**Tpr – Nucleoprotein TPR, Mus musculus (entries 1 to 270 of 541)**

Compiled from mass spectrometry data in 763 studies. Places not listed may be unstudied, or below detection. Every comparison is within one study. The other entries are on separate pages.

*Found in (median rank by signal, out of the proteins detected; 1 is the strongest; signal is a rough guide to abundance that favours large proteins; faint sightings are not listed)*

- MH22a cells — no. 6 of 6300 (1 study)
- colon epithelium (Mus musculus with Citrobacter rodentium) — no. 29 of 6300 (1 study)
- KP-1 cells — no. 23 of 3600 (1 study)
- B16-F10 cells — no. 34 of 7400 (1 study)
- lymph node T cells — no. 35 of 7000 (1 study)
- N9 microglia — no. 40 of 6300 (1 study)
- LLC cells — no. 40 of 5500 (1 study)
- ML-1 cells — no. 48 of 7000 (1 study)
- E0771 cells — no. 46 of 6000 (1 study)
- NSC-34 cells — no. 52 of 6300 (1 study)
- embryo head — no. 57 of 7400 (1 study)
- dorsal root ganglion macrophages — no. 30 of 1900 (1 study)
- activated CD4+ T cells — no. 50 of 4600 (2 studies, 44 to 55)
- B16 cells — no. 61 of 5600 (1 study)
- induced regulatory T cells — no. 52 of 3800 (1 study)
- spermatogonia — no. 66 of 5900 (2 studies, 34 to 99)
- forebrain — no. 84 of 7600 (1 study)
- naive CD4+ T cells — no. 66 of 3500 (4 studies, 36 to 310)
- KPK cells — no. 69 of 3700 (1 study)
- spermatocytes — no. 96 of 7000 (1 study)
- Hoxb8-FL cells — no. 63 of 2600 (1 study)
- B cells — no. 99 of 6000 (3 studies, 53 to 320)
- cortical astrocytes — no. 110 of 6500 (1 study)
- middle cerebral artery — no. 48 of 1100 (1 study)
- spinal cord stem cell cultures — no. 100 of 4900 (1 study)
- skin fibroblasts — no. 110 of 5400 (1 study)
- alveolar type 2 cells — no. 96 of 3700 (1 study)
- lung fibroblasts — no. 140 of 7100 (1 study)
- Th2 cells — no. 150 of 7200 (2 studies, 98 to 200)
- liver sinusoidal endothelial cells — no. 140 of 6500 (1 study)
- kidney medullary cells — no. 120 of 4200 (1 study)
- spinal cord neural stem cells — no. 140 of 5400 (1 study)
- blood progenitor cells — no. 180 of 8300 (1 study)
- cortical neurons (Mus musculus with West Nile virus) — no. 140 of 4800 (1 study)
- fibroblasts — no. 180 of 6400 (2 studies, 97 to 260)
- blood basophils — no. 140 of 3700 (1 study)
- diaphragm — no. 180 of 6100 (1 study)
- posterior presomitic mesoderm — no. 200 of 7400 (1 study)
- dentate gyrus granule cell layer — no. 150 of 3700 (1 study)
- anterior presomitic mesoderm — no. 230 of 7500 (1 study)
- somites — no. 230 of 7500 (1 study)
- CD4+ T cells — no. 210 of 6100 (9 studies, middle half 190 to 760)
- activated splenocytes — no. 200 of 5000 (1 study)
- muscle satellite cells — no. 150 of 2700 (1 study)
- neocortex — no. 210 of 5100 (1 study)
- head — no. 240 of 5800 (1 study)
- gastruloids — no. 230 of 5000 (1 study)
- naive CD8+ T cells — no. 230 of 4700 (2 studies, 200 to 260)
- spleen B cells — no. 270 of 5900 (2 studies, 260 to 290)
- bone marrow pro/pre-B cells — no. 240 of 4200 (1 study)
- AML cells — no. 280 of 5600 (1 study)
- glomerular endothelial cells — no. 240 of 4000 (1 study)
- LM3 cells — no. 290 of 5800 (1 study)
- preMegE bone marrow progenitors — no. 240 of 4200 (1 study)
- spleen T cells — no. 220 of 3300 (1 study)
- cardiac endothelial cells — no. 180 of 2100 (1 study)
- MutuDC cells — no. 310 of 6400 (1 study)
- cytotoxic T cells — no. 320 of 6600 (5 studies, 310 to 370)
- preCFU-E bone marrow progenitors — no. 270 of 4400 (1 study)
- hematopoietic stem cells — no. 160 of 1500 (3 studies, 69 to 360)
- lung neutrophils — no. 250 of 4000 (2 studies, 190 to 320)
- Th17 cells — no. 280 of 4600 (2 studies, 27 to 530)
- hepatoma cells — no. 400 of 8600 (1 study)
- liver endothelial cells — no. 290 of 4100 (1 study)
- peritoneal mast cells — no. 310 of 4700 (1 study)
- Hepa 1-6 cells — no. 400 of 7800 (1 study)
- saliva — no. 250 of 2700 (1 study)
- CLU177 cells — no. 310 of 4100 (1 study)
- embryonic stem cells — no. 340 of 4900 (26 studies, middle half 210 to 700)
- T cells — no. 360 of 5100 (4 studies, 79 to 1000)
- cortical GFP-negative cells — no. 320 of 3900 (2 studies, 170 to 460)
- activated B cells — no. 440 of 7800 (2 studies, 360 to 530)
- Y1 cells — no. 300 of 3400 (1 study)
- tail tendon — no. 260 of 2300 (1 study)
- lung tumor — no. 370 of 5000 (2 studies, 280 to 470)
- colon epithelial cells — no. 370 of 4700 (5 studies, 58 to 580)
- mIMCD-3 cells — no. 390 of 5100 (2 studies, 82 to 700)
- peritoneal exudate cells — no. 380 of 4700 (1 study)
- thalamus — no. 540 of 8800 (1 study)
- hippocampal CA pyramidal cell layer — no. 360 of 3800 (1 study)
- mesangial cells — no. 340 of 3500 (1 study)
- lineage-negative bone marrow cells — no. 370 of 4000 (1 study)
- podocytes — no. 440 of 5500 (2 studies, 420 to 460)
- fetal liver HSPCs — no. 380 of 3800 (1 study)
- preosteoclasts — no. 470 of 5600 (1 study)
- intestinal organoids — no. 430 of 4600 (3 studies, 350 to 860)
- cortical cultures (Mus musculus with Human alphaherpesvirus 1) — no. 410 of 4100 (1 study)
- lung tumor-derived cells — no. 270 of 1800 (1 study)
- EpH4 cells — no. 280 of 1800 (1 study)
- cortical cultures — no. 340 of 2700 (2 studies, 290 to 390)
- cortical projection neurons — no. 250 of 1400 (1 study)
- abscess interface (Mus musculus with Staphylococcus aureus) — no. 310 of 2200 (1 study)
- Hoxb8 progenitor cells — no. 460 of 4800 (1 study)
- CGR8 cells — no. 530 of 6000 (1 study)
- T-cell blasts — no. 440 of 4100 (1 study)
- Ba/F3 cells — no. 490 of 4900 (3 studies, 220 to 620)
- NIH-3T3 cells — no. 480 of 4600 (8 studies, middle half 400 to 550)
- bone marrow neutrophils — no. 450 of 4000 (3 studies, 210 to 670)
- glomeruli — no. 720 of 9700 (1 study)
- cardiomyocytes — no. 550 of 5500 (3 studies, 530 to 3300)
- mammary tumor cells — no. 390 of 2700 (1 study)
- RAW264.7 cells — no. 530 of 4900 (5 studies, 130 to 1200)
- RIL-175 cells — no. 330 of 1900 (1 study)
- osteoclasts — no. 450 of 3400 (1 study)
- bone marrow monocytes — no. 490 of 4100 (1 study)
- visceral adipose tissue — no. 620 of 6300 (2 studies, 430 to 820)
- primary myoblasts — no. 590 of 5000 (2 studies, 180 to 1000)
- iKras PDAC cells — no. 590 of 5100 (1 study)
- kidney abscess (Mus musculus with Staphylococcus aureus) — no. 380 of 2100 (1 study)
- reprogrammed hepatocytes — no. 520 of 3800 (1 study)
- Pfa1 cells — no. 540 of 4100 (1 study)
- ileum — no. 520 of 3800 (2 studies, 360 to 690)
- blastocyst — no. 560 of 4300 (4 studies, 320 to 900)
- neural stem cells — no. 510 of 3600 (4 studies, 170 to 880)
- synovial fluid cells — no. 490 of 3100 (1 study)
- dendritic cells — no. 210 of 560 (1 study)
- neuroblastoma tumor — no. 820 of 8200 (2 studies, 790 to 850)
- small mesenteric artery — no. 300 of 1100 (1 study)
- splenic CD4+ T cells — no. 380 of 1700 (1 study)
- ovary — no. 770 of 6900 (2 studies, 290 to 1300)
- hepatocellular carcinoma tumor — no. 310 of 1100 (1 study)
- distal colon — no. 720 of 6000 (1 study)
- pre-B cells — no. 510 of 3000 (2 studies, 390 to 640)
- primary neurons — no. 900 of 9200 (1 study)
- colon crypt stem cells — no. 380 of 1600 (1 study)
- gastric epithelial cells — no. 640 of 4400 (1 study)
- CD8+ T cells — no. 780 of 6500 (15 studies, middle half 340 to 820)
- NCU10K cells — no. 580 of 3600 (1 study)
- sublingual gland — no. 620 of 3900 (1 study)
- CT26 cells — no. 460 of 2100 (1 study)
- Neuro-2a cells — no. 730 of 5200 (4 studies, 270 to 800)
- leukemia stem cells — no. 780 of 6100 (2 studies, 770 to 790)
- prefrontal cortex — no. 750 of 5600 (4 studies, 440 to 1300)
- proximal colon — no. 780 of 5900 (1 study)
- J774A.1 cells — no. 790 of 5900 (1 study)
- immortalized macrophages — no. 600 of 3400 (2 studies, 460 to 740)
- back skin — no. 620 of 3600 (1 study)
- bone marrow inflammatory monocytes — no. 850 of 6700 (1 study)
- colon absorptive progenitor cells — no. 430 of 1600 (1 study)
- pancreatic epithelial cells — no. 780 of 5400 (1 study)
- cortical thymic epithelial cells — no. 580 of 2900 (1 study)
- pericytes — no. 770 of 5000 (1 study)
- forebrain excitatory neurons — no. 750 of 4700 (1 study)
- neural retina — no. 870 of 6200 (2 studies, 360 to 1400)
- colon enterocytes — no. 430 of 1500 (1 study)
- hematopoietic progenitor cells — no. 910 of 6600 (1 study)
- femur — no. 890 of 6200 (1 study)
- natural killer cells — no. 760 of 4600 (2 studies, 290 to 1200)
- lung adenocarcinoma cells — no. 840 of 5500 (1 study)
- pulmonary artery smooth muscle cells — no. 530 of 2200 (1 study)
- alveolar macrophages — no. 720 of 4000 (1 study)
- intestinal crypts — no. 700 of 3800 (2 studies, 390 to 1000)
- microglia — no. 880 of 6000 (9 studies, middle half 720 to 1200)
- inhibitory forebrain neurons — no. 710 of 3800 (1 study)
- muscle — no. 690 of 3500 (2 studies, 610 to 760)
- subcutaneous adipose tissue — no. 920 of 6200 (2 studies, 490 to 1300)
- aortic arch — no. 520 of 1900 (2 studies, 310 to 730)
- intestinal crypt (Paneth cell-enriched) — no. 370 of 1000 (1 study)
- embryonic fibroblasts — no. 820 of 4800 (26 studies, middle half 550 to 1200)
- embryonic cerebral cortex — no. 930 of 6200 (2 studies, 700 to 1200)
- cardiac outflow tract — no. 940 of 6200 (1 study)
- hepatocytes — no. 870 of 5300 (4 studies, 200 to 1400)
- MIN6 cells — no. 900 of 5600 (2 studies, 620 to 1200)
- pluripotent stem cells — no. 1000 of 7000 (1 study)
- Hoxb8-derived neutrophils — no. 760 of 3900 (1 study)
- bone marrow-derived macrophages — no. 860 of 5100 (11 studies, middle half 370 to 1600)
- cortical neurons — no. 880 of 5200 (8 studies, middle half 550 to 1400)
- RAW264.7 cells (Mus musculus with Streptococcus suis) — no. 650 of 2800 (1 study)
- astrocytes — no. 1000 of 6800 (2 studies, 800 to 1200)
- MEF cells — no. 890 of 5100 (1 study)
- intestine — no. 960 of 6000 (4 studies, 320 to 1800)
- thymus — no. 1100 of 7800 (3 studies, 950 to 2200)
- TtT/GF cells — no. 550 of 2000 (1 study)
- retina — no. 700 of 3000 (16 studies, middle half 570 to 1300)
- mini-oocytes — no. 990 of 6000 (1 study)
- spleen — no. 1000 of 6600 (11 studies, middle half 380 to 1300)
- submandibular gland — no. 810 of 3900 (1 study)
- brain endothelial cells — no. 790 of 3700 (6 studies, 480 to 1900)
- pancreatic cancer cells — no. 1100 of 7100 (1 study)
- mast cells — no. 1100 of 6600 (1 study)
- muscle stem cells — no. 1000 of 5900 (2 studies)
- BV-2 cells — no. 1100 of 6000 (5 studies, 450 to 1600)
- BMA3.1A7 cells — no. 1000 of 5500 (1 study)
- marginal zone B cells — no. 960 of 4900 (1 study)
- splenic marginal zone B cells — no. 970 of 4900 (1 study)
- pelvis — no. 1100 of 6100 (1 study)
- neural progenitor cells — no. 680 of 2400 (3 studies, 350 to 680)
- forepaw — no. 840 of 3500 (1 study)
- C2C12 cells — no. 1100 of 6100 (2 studies, 1000 to 1200)
- LSK hematopoietic stem and progenitor cells — no. 560 of 1500 (1 study)
- type II pneumocytes — no. 570 of 1600 (1 study)
- forearm bone — no. 1200 of 6400 (1 study)
- bone marrow-derived dendritic cells (Mus musculus with Murine coronavirus) — no. 740 of 2600 (1 study)
- tenocytes — no. 1200 of 6200 (1 study)
- Paneth cells (Mus musculus with Salmonella enterica) — no. 1000 of 4600 (1 study)
- splenic red pulp macrophages — no. 1200 of 6400 (1 study)
- heart left ventricle — no. 970 of 4200 (3 studies, 280 to 1100)
- macrophages — no. 1100 of 5500 (2 studies)
- immortalized bone marrow-derived macrophages — no. 1000 of 4400 (5 studies, 270 to 1300)
- epididymal white adipose tissue — no. 1000 of 4800 (5 studies, 550 to 2500)
- lens — no. 840 of 3100 (2 studies, 680 to 1000)
- AML12 cells — no. 980 of 4100 (3 studies, 400 to 1700)
- Paneth cells — no. 1000 of 4600 (1 study)
- round spermatids — no. 1200 of 6100 (2 studies, 350 to 2100)
- pancreas — no. 1300 of 7000 (3 studies, 1000 to 2400)
- circle of Willis — no. 1000 of 4000 (1 study)
- glomerulus — no. 1100 of 5100 (4 studies, 570 to 1400)
- cecal submucosal edema — no. 740 of 2100 (1 study)
- testis — no. 1200 of 5500 (8 studies, middle half 1000 to 1400)
- cochlea — no. 590 of 1300 (1 study)
- morula — no. 810 of 2400 (4 studies, 500 to 1100)
- kidney — no. 1200 of 5200 (23 studies, middle half 820 to 1500)
- heart endothelial cells — no. 480 of 820 (1 study)
- intestinal epithelial cells — no. 1400 of 7300 (1 study)
- small cell lung cancer cells — no. 1300 of 5700 (1 study)
- bEnd.3 cells — no. 1300 of 5300 (2 studies, 440 to 2100)
- mammary xenograft tumor (Homo sapiens with Mus musculus) — no. 1600 of 8100 (1 study)
- blood myeloid cells — no. 1300 of 6000 (1 study)
- lung — no. 1300 of 5700 (19 studies, middle half 580 to 2100)
- spinal cord macrophages — no. 1600 of 8400 (1 study)
- cecum — no. 1100 of 4200 (1 study)
- pancreatic cancer organoids — no. 1300 of 5100 (1 study)
- colon secretory progenitor cells — no. 600 of 1100 (1 study)
- 8-cell embryo — no. 880 of 2400 (3 studies, 710 to 1200)
- frontal cortex — no. 1300 of 5400 (2 studies, 800 to 1800)
- full-grown oocytes — no. 1100 of 3800 (2 studies, 1000 to 1200)
- pancreatic beta cells — no. 950 of 2700 (2 studies, 450 to 1400)
- large intestine — no. 1600 of 7300 (1 study)
- lung endothelial cells — no. 560 of 900 (1 study)
- activated T cells — no. 890 of 2300 (1 study)
- kidney glomerulus — no. 1700 of 8800 (1 study)
- ear dermis — no. 830 of 2000 (1 study)
- heart — no. 1200 of 4300 (24 studies, middle half 850 to 2000)
- bone marrow — no. 1500 of 6200 (3 studies, 650 to 2000)
- intestinal smooth muscle — no. 580 of 960 (1 study)
- dorsal root ganglion — no. 1700 of 7900 (3 studies, 350 to 2100)
- intestinal villus — no. 610 of 1000 (1 study)
- thoracic aorta — no. 1700 of 7900 (1 study)
- kidney cortex — no. 800 of 1800 (1 study)
- colon (Mus musculus with Citrobacter rodentium) — no. 1300 of 4700 (1 study)
- colonic mucus — no. 740 of 1500 (1 study)
- cerebral cortex — no. 1300 of 4500 (13 studies, middle half 800 to 1700)
- bone marrow-derived dendritic cells — no. 1000 of 2900 (2 studies, 700 to 1400)
- pancreatic islets — no. 1500 of 5900 (5 studies, 610 to 1900)
- small intestine epithelium — no. 1300 of 4200 (2 studies, 1100 to 1500)
- liver — no. 1400 of 5000 (80 studies, middle half 710 to 2000)
- gastrocnemius muscle — no. 1300 of 4100 (3 studies, 840 to 1800)
- colon — no. 1200 of 3400 (11 studies, middle half 1000 to 1400)
- Renca cells — no. 610 of 920 (1 study)
- jejunum — no. 1500 of 5400 (3 studies, 580 to 1700)
- cerebellum — no. 1400 of 4500 (10 studies, middle half 930 to 1800)
- peritoneal macrophages — no. 1700 of 6800 (1 study)
- cone photoreceptors — no. 710 of 1100 (1 study)
- small intestine — no. 1700 of 6000 (2 studies, 1200 to 2100)
- GT1-7 cells — no. 1300 of 3700 (1 study)
- soleus muscle — no. 1500 of 4900 (4 studies, 520 to 2200)
- nucleus pulposus — no. 1400 of 4300 (1 study)
- IMG microglial cells — no. 1900 of 7700 (2 studies, 1700 to 2100)
- back skin dermis — no. 950 of 1900 (1 study)
- renal proximal tubule cells — no. 1000 of 2000 (1 study)
- late 2-cell embryo — no. 1600 of 5200 (2 studies, 1500 to 1700)
- Hoxb8-derived macrophages — no. 1600 of 5100 (2 studies, 1400 to 1800)
- striatum — no. 1700 of 5700 (7 studies, 220 to 3100)
- gonadal adipose tissue — no. 1800 of 6400 (1 study)
- paw skin — no. 1900 of 6900 (2 studies, 1800 to 1900)
- C2C12 myoblasts — no. 920 of 1700 (1 study)
- olfactory bulb — no. 1500 of 4800 (2 studies, 1300 to 1800)
- stomach — no. 2000 of 7700 (3 studies, 1900 to 2100)
- γδT17 cells — no. 1800 of 6100 (1 study)
- hippocampus — no. 1600 of 4800 (28 studies, middle half 1100 to 2000)